**DOLPP1 Dolichyldiphosphatase 1, Homo sapiens**

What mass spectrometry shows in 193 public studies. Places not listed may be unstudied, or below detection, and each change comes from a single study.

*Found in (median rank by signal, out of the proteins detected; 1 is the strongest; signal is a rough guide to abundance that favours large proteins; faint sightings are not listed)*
jejunal enterocytes | #770 of 6200 (1 study)
jejunal mucosa | #1200 of 6400 (1 study)
diffuse intrinsic pontine glioma cells | #1200 of 4100 (1 study)
BE(2)-C cells | #1600 of 7400 (1 study)
jejunal enteroids | #1600 of 6700 (1 study)
glioblastoma stem cells | #1000 of 2500 (1 study)
cultured adipocytes | #1700 of 6000 (1 study)
glioma stem cells | #1900 of 7000 (1 study)
KM12SM cells | #1900 of 6700 (1 study)
duodenum | #900 of 1500 (1 study)
iPSC-derived neurons | #2100 of 7500 (4 studies, 1600 to 3500)
PSN1 cells | #2300 of 8900 (1 study)
NCI-H660 cells | #2400 of 9500 (1 study)
sperm | #1800 of 5000 (3 studies, 1700 to 3300)
LPS141 cells | #2400 of 8200 (1 study)
NCI-H1975 cells | #2500 of 7900 (1 study)
hepatocyte spheroids | #1700 of 3700 (1 study)
LGG275 astrocytoma cells | #2200 of 5300 (1 study)
RH36 cells | #1900 of 4300 (1 study)
SaOS-2 cells | #2500 of 7000 (1 study)
mesenchymal stem cells | #1600 of 2700 (1 study)
CD4+ T cells | #2900 of 7700 (1 study)
RT-112 cells | #1700 of 2600 (1 study)
Huh7 cells | #2900 of 7600 (3 studies, 2800 to 4400)
SK-MEL-147 cells | #3000 of 8000 (1 study)
iPSC-derived dopaminergic neurons | #3200 of 8800 (1 study)
hepatocyte-like cells | #2000 of 3300 (1 study)
exocrine pancreas | #2600 of 5800 (2 studies, 2100 to 3200)
bile duct | #2400 of 4600 (1 study)
BT-20 cells | #2200 of 4000 (1 study)
SK-MEL-2 cells | #3200 of 8000 (1 study)
fibroblasts | #3100 of 7600 (1 study)
UM-UC-3 cells | #2000 of 3100 (1 study)
colon | #2700 of 5800 (2 studies, 2400 to 3100)
MDA-MB-415 cells | #2300 of 4000 (1 study)
induced neurons | #3100 of 7600 (3 studies, 2100 to 5400)
MCF7 cells | #2900 of 6400 (5 studies, 1700 to 5200)
HEK293 Flp-In cells | #3400 of 8400 (1 study)
hepatocytes | #2400 of 4100 (5 studies, 1500 to 2600)
HEK293A cells | #2400 of 4400 (1 study)
craniopharyngioma | #2200 of 3600 (1 study)
hepatic progenitor cells | #2200 of 3400 (1 study)
HEK293 cells | #3200 of 7200 (14 studies, middle half 2700 to 3400)
iPSC-derived cardiomyocytes | #3600 of 8800 (2 studies, 3000 to 4200)
LX-2 cells | #3300 of 7300 (2 studies, 1700 to 4900)
LNCaP cells | #3100 of 6300 (5 studies, 2400 to 3700)
telencephalic organoids | #3000 of 5900 (1 study)
OV231 cells | #3300 of 7200 (1 study)
22Rv1 cells | #3100 of 6300 (2 studies, 1800 to 4400)
induced pluripotent stem cells | #3500 of 7900 (6 studies, 2100 to 4500)
BLM cells | #3500 of 7700 (1 study)
NCI-H2030 cells | #3500 of 7900 (1 study)
intestinal epithelial cell monolayers | #2900 of 5500 (1 study)
Calu-3 cells (Homo sapiens with Severe acute respiratory syndrome coronavirus 2) | #3000 of 5800 (2 studies, 1700 to 4400)
neural progenitor cells | #3300 of 6500 (2 studies, 2600 to 3900)
liver spheroids | #3100 of 5900 (1 study)
HAP1 cells | #3400 of 7000 (5 studies, 1300 to 4500)
HepG2 cells | #3700 of 8000 (6 studies, 3100 to 6100)
SW480 cells | #3800 of 8500 (3 studies, 1800 to 5800)
NT2-D1 cells | #2900 of 4800 (1 study)
valve interstitial cells | #3700 of 7600 (1 study)
RD cells | #3700 of 7700 (2 studies, 2300 to 5200)
Caco-2 cells | #3100 of 5200 (1 study)
kidney | #2700 of 3900 (1 study)
liver | #3100 of 5200 (8 studies, middle half 2900 to 3600)
organotypic epidermis | #3600 of 6700 (1 study)
enteroids | #3500 of 6300 (1 study)
iPSC-derived macrophages | #4300 of 9100 (1 study)
DU145 cells | #3500 of 6000 (1 study)
SH-SY5Y cells | #3800 of 7100 (3 studies, 3200 to 4900)
neurons | #3500 of 5800 (1 study)
MIA PaCa-2 cells | #4300 of 8600 (1 study)
A549 cells (Homo sapiens with Influenza A virus) | #3500 of 5600 (1 study)
OVCAR-3 cells | #4300 of 8700 (2 studies, 3300 to 5400)
adrenal gland | #3900 of 6900 (2 studies, 2900 to 4900)
A549 cells | #4100 of 7600 (6 studies, 2700 to 6200)
prostate cancer organoids | #3900 of 7100 (1 study)
thoracic aorta | #3900 of 6800 (1 study)
NCI-H292 cells | #3600 of 6000 (1 study)
leukemic stem/progenitor cells | #4200 of 7800 (1 study)
GAMG cells | #3800 of 6600 (1 study)
cancer-associated fibroblasts | #3800 of 6400 (1 study)
cancer cell lines | #3900 of 6600 (1 study)
K562 cells | #4100 of 7300 (7 studies, 1300 to 5200)
A549 cells (Homo sapiens with Human adenovirus C serotype 5) | #3700 of 5600 (1 study)
HEK293T cells | #4100 of 7100 (10 studies, middle half 3100 to 4800)
double-positive cells | #3700 of 5800 (1 study)
A549 cells (Homo sapiens with Influenza B virus) | #3600 of 5300 (1 study)
iPSC-derived myoblasts | #3800 of 5700 (1 study)
HCT116 cells | #4600 of 8300 (1 study)
SW1463 cells | #4700 of 8600 (1 study)
peripheral blood leukemia cells | #3900 of 5600 (3 studies, 3100 to 3900)
iPSC-derived astrocytes | #4000 of 6000 (2 studies, 3300 to 4700)
UT-7 cells | #4000 of 5900 (1 study)
U2OS cells | #4300 of 6800 (2 studies, 2800 to 5700)
PC-3 cells | #4200 of 6500 (2 studies, 2500 to 5800)
glioblastoma cells | #4300 of 6800 (2 studies, 4000 to 4500)
intestinal organoid monolayers (Homo sapiens with microbial community) | #4100 of 6300 (1 study)
cultured cancer cells | #4800 of 8300 (1 study)
Jurkat cells | #4800 of 8400 (3 studies, 2400 to 5200)
A673 cells | #4200 of 6300 (1 study)
pancreas | #4200 of 6400 (1 study)
Huh7 cells (Homo sapiens with Severe acute respiratory syndrome coronavirus 2) | #4600 of 7600 (1 study)
OV81.2 cells | #4500 of 7200 (1 study)
2-cell embryo | #4100 of 6100 (1 study)
HT-29 cells | #5100 of 9100 (3 studies, 4500 to 6200)
Merkel cell carcinoma xenograft tumor (Homo sapiens with Mus musculus) | #5600 of 11000 (1 study)
head and neck squamous cell carcinoma tumor | #5300 of 9200 (1 study)
patient-derived tumoroids | #4500 of 6600 (1 study)
HMC3 cells | #5000 of 8100 (2 studies, 4500 to 5500)
trophectoderm-like cells | #5200 of 8600 (1 study)
PANC-1 cells | #5200 of 8400 (1 study)
liver sinusoidal endothelial cells | #4700 of 6800 (1 study)
mobilized peripheral blood CD34+ cells | #5300 of 8300 (1 study)
gastric cancer cell lines | #5100 of 7500 (1 study)
293T cells | #5100 of 7600 (1 study)
293T cells (Homo sapiens with Severe acute respiratory syndrome coronavirus 2) | #5100 of 7600 (1 study)
IMR-90 cells | #5100 of 7500 (1 study)
T-REx-293 cells | #5800 of 8900 (1 study)
lentoid bodies | #5900 of 8700 (1 study)
ovarian tumor | #6100 of 8900 (1 study)

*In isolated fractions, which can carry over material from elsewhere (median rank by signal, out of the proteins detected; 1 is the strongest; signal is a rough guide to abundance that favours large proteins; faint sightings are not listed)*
HEK293T cells, mitochondria | #790 of 2900 (1 study)
NGP cells, plasma membrane | #1100 of 5500 (1 study)
NLF cells, plasma membrane | #1100 of 4300 (1 study)
neuroblastoma xenograft, plasma membrane | #1200 of 4400 (1 study)

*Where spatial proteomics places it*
endoplasmic reticulum | MRC-5 cells, HEK293 cells
nuclear outer membrane-endoplasmic reticulum membrane network | HEK293 cells
endoplasmic reticulum, including peroxisome | NCI-H322 cells

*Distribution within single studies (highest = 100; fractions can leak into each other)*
upper aerodigestive tract cancer cell lines 100, thyroid cancer cells 73, urinary tract cancer cells 56, central nervous system cancer cell lines 55, down to haematopoietic and lymphoid cancer cell lines 26
MCF7 cells 100, HCC1187 cells 73, HCC1954 cells 70, HCC70 cells 66, down to HCC1569 cells 52
hepatocytes 100, liver sinusoidal endothelial cells 19, hepatic stellate cells 12
COG-LL-394h cells 100, CCRF-HSB-2 cells 84, KARPAS-45 cells 79, TALL-104 cells 76, down to PEER cells 42
MCF7 cells 100, LPS141 cells 53, NCI-H1975 cells 52, Jurkat cells 49, down to BLM cells 28

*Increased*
osteogenic induction for 14 days vs growth medium (day 0), control shRNA cells, in human ASC/TERT1 adipose-derived mesenchymal stem cells carrying a control shRNA vector: 6.5× (n=3)
ancestral SARS-CoV-2 (3 days) vs not infected, in human Calu-3 lung adenocarcinoma cells: 1.3× (n=3)
cortical organoids (BrainPhys medium) vs undifferentiated iPSCs, in 10-week cortical organoids differentiated from human induced pluripotent stem cells vs human induced pluripotent stem cells (UCLiOO017-A-1 line): quantified only in BrainPhys organoid (n=3)
Torin plus ATR inhibitor vs Torin alone, in cultured human cells (FamC set): 1.5× (n=4)
auxin-induced UPF1 depletion (15 h) vs DMSO, in human HCT116 cells with auxin-inducible degron-tagged UPF1: 1.5× (n=5)
auxin-induced UPF1 depletion (18 h) vs DMSO, in human HCT116 cells with auxin-inducible degron-tagged UPF1: 2.1× (n=5)
auxin-induced UPF1 depletion (24 h) vs DMSO, in human HCT116 cells with auxin-inducible degron-tagged UPF1: 2.2× (n=4)
day 6 vs day 0 of neuronal differentiation, in H9 human embryonic stem cells differentiating into induced neurons by NGN2 induction: 1.5× (n=2)
day 8 vs day 0 of neuronal differentiation, in H9 human embryonic stem cells differentiating into induced neurons by NGN2 induction: 2× (n=2)
day 10 vs day 0 of neuronal differentiation, in H9 human embryonic stem cells differentiating into induced neurons by NGN2 induction: 2.1× (n=2)
day 12 vs day 0 of neuronal differentiation, in H9 human embryonic stem cells differentiating into induced neurons by NGN2 induction: 2.1× (n=2)
day 7 of neuronal induction vs undifferentiated iPSCs, in human iPSC-derived cells carrying doxycycline-inducible NGN2, cultured feeder-free: 1.7× (n=3)
day 14 of neuronal induction vs undifferentiated iPSCs, in human iPSC-derived cells carrying doxycycline-inducible NGN2, cultured feeder-free: 1.7× (n=3)
day 7 of neuronal differentiation vs undifferentiated iPSCs, in human KOLF2.1J iPSCs differentiated into neurons in culture: 2.6× (n=5)
day 14 of neuronal differentiation vs undifferentiated iPSCs, in human KOLF2.1J iPSCs differentiated into neurons in culture: 2.5× (n=5)
day 21 of neuronal differentiation vs undifferentiated iPSCs, in human KOLF2.1J iPSCs differentiated into neurons in culture: 1.9× (n=5)
day 4 of differentiation vs day 0 iPSCs, in human Ff-I01 iPSCs differentiated into hepatocyte-like cells in 2D culture: 2.9× (n=2)
day 7 of differentiation vs day 0 iPSCs, in human Ff-I01 iPSCs differentiated into hepatocyte-like cells in 2D culture: 2.9× (n=3)
day 9 of differentiation vs day 0 iPSCs, in human Ff-I01 iPSCs differentiated into hepatocyte-like cells in 2D culture: 2.9× (n=3)
day 11 of differentiation vs day 0 iPSCs, in human Ff-I01 iPSCs differentiated into hepatocyte-like cells in 2D culture: 3.1× (n=3); this study has 3 more such comparisons
activation for 6 h vs unstimulated, in human Jurkat T cells: 1.7× (n=3)
hepatocellular carcinoma vs intrahepatic cholangiocarcinoma on normal liver, in fresh-frozen tumour tissue from patients with liver or bile duct cancers: 3.3× (n=6)
compound T (48 h) vs DMSO, in human LNCaP cells: 2.1× (n=3)
long-term estrogen-deprived (LTED) vs parental, both serum-starved and unstimulated, in human MCF7 breast cancer cells: 1.6× (n=3)
tamoxifen-resistant (TAMR) vs parental, both serum-starved and unstimulated, in human MCF7 breast cancer cells: 1.8× (n=3)
long-term estrogen deprivation vs parental regular medium, in human MCF7 breast cancer cells: 1.8× (n=3)
compound T (48 h) vs DMSO, in human PC3 cells: 2× (n=3)
palbociclib alone (enlarged) vs palbociclib plus Torin1 for 6 days, in human RPE1 cells arrested in G1 with palbociclib: 1.4× (n=3)
differentiated vs undifferentiated, wild type, in human SH-SY5Y neuroblastoma cells: 1.9× (n=3)
CDS2 knockout vs control sgRNA, in human SK-MEL-2 melanoma cells: 3.2× (n=4)

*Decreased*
22Rv1 prostate cancer cells vs benign RWPE-1 cells, both in MEM, in human 22Rv1 prostate cancer cells vs human RWPE-1 benign prostate epithelial cells: 1.7× (n=3)
Torin vs DMSO, in cultured human cells (FamC set): 1.4× (n=4)
14 days of differentiation (PBS) vs undifferentiated, in human neural stem cells differentiated in culture for 14 days vs human neural stem cells in culture: 3.8× (n=3)
day 15 vs day 9 of differentiation, in human iPSC-derived NGN2-induced glial-free excitatory neurons (igNeurons) differentiated from iPSCs: 1.8× (n=3)
day 40 neurons vs undifferentiated iPSCs, in human iPSC-derived NGN2-induced glial-free excitatory neurons (igNeurons) differentiated from iPSCs: 2× (n=3)
hepatocellular carcinoma tumor vs adjacent non-tumor tissue, in liver tissue from patients with hepatocellular carcinoma: 1.9× (n=124)
PC3 prostate cancer cells vs benign RWPE-1 cells, both in MEM, in human PC3 prostate cancer cells vs human RWPE-1 benign prostate epithelial cells: 2.7× (n=3)
TBXT-inhibiting DARPin D4 vs control DARPin E3_5, both with IGFBP3 knockout, in human UM-Chor1 chordoma cells expressing Cas9: 1.6× (n=3)

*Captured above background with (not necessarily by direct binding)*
TXNDC15-GFP pull-down vs control IP, in GFP pull-downs from human cultured epithelial cells: 8.1× (n=2)
x-alk-IAA probe with UV vs without UV, in neutravidin pull-downs of clicked probe-labeled proteins from human epithelial cancer cells: 6.3× (n=4)
GFP-FIP200 pull-down vs GFP alone, EBSS starvation for 2 h, in GFP-Trap pull-downs from doxycycline-induced human Flp-In T-REx 293 cells: 3.3× (n=3)
TurboID-NUDT5 vs TurboID-GFP, in streptavidin pull-downs from human HEK293 Flp-In cells expressing doxycycline-induced TurboID-NUDT5, grown with adenosine and biotin vs streptavidin pull-downs from human HEK293 Flp-In cells expressing doxycycline-induced TurboID-GFP, grown with adenosine and biotin: 3.1× (n=3)
FLAG-USP19 pull-down vs FLAG-MXRA8 pull-down, in anti-FLAG pull-downs from human HEK293T cells: 3× (n=4)
TurboID-TMEM120A vs TurboID-NES, in streptavidin pull-downs from ER membrane fractions of human HEK293T cells treated with oleic acid: 4.2× (n=3)
Env BioID vs negative control, in BioID proximity-labelled proteins from human T-REx HEK293 cells: 10× (n=4)
NS2B BioID vs negative control, in BioID proximity-labelled proteins from human T-REx HEK293 cells: 7.6× (n=4)
NS4A BioID vs negative control, in BioID proximity-labelled proteins from human T-REx HEK293 cells: 13× (n=4)
NS4B BioID vs negative control, in BioID proximity-labelled proteins from human T-REx HEK293 cells: 11× (n=4)

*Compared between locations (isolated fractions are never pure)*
membrane/organelle fraction vs cytosol, resting cells, in Homo sapiens CD4+ T cells: 5.7× higher (n=3)
hepatic stellate cells vs hepatocytes, in Homo sapiens: 7.9× lower (n=3)
hiPS cells vs HEK293 cells, both carrying inducible KRAB-dCas9, in Homo sapiens: 8.5× higher (n=3)
liver sinusoidal endothelial cells vs hepatocytes, in Homo sapiens: 5.3× lower (n=3)
islets vs exocrine tissue, non-pregnant, in Homo sapiens: 2.6× lower (n=6)